## Chlorocebus sabaeus TRIM28 – Tripartite motif containing 28

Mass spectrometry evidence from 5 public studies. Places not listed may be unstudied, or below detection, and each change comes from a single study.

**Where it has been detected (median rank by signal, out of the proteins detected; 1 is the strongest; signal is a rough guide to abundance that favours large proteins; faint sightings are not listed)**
- COS-7 cells; no. 100 of 7900 (1 study)
- Vero E6 cells (Chlorocebus sabaeus with Severe acute respiratory syndrome coronavirus 2); no. 230 of 4300 (4 studies, 200 to 500)
- Vero E6 cells; no. 420 of 5100 (2 studies, 220 to 630)